# SHP1 (Protein phosphatase regulator) in Candida albicans

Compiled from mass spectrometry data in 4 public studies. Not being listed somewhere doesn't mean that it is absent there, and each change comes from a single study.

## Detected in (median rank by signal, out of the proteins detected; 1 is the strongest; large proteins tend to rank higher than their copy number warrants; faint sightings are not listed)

cultured cells	rank 750 of 3600 (3 studies, 640 to 900)
bone marrow-derived macrophages (Mus musculus with Candida albicans)	rank 3400 of 9300 (1 study)

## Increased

Lee medium vs YNB minimal medium [Candida albicans SC5314 cells]: 2-fold (n=4)